Jag1, Protein jagged-1 in Rattus norvegicus

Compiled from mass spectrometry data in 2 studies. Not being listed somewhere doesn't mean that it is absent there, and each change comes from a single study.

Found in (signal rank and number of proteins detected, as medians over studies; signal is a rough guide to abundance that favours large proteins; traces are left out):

- cardiac fibroblasts | no. 1800 of 2800 (1 study)
- primitive heart tube | no. 4300 of 7100 (1 study)

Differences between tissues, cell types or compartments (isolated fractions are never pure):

- Rattus norvegicus; cardiac fibroblasts vs cardiomyocytes: quantified only in fibroblasts (n=3)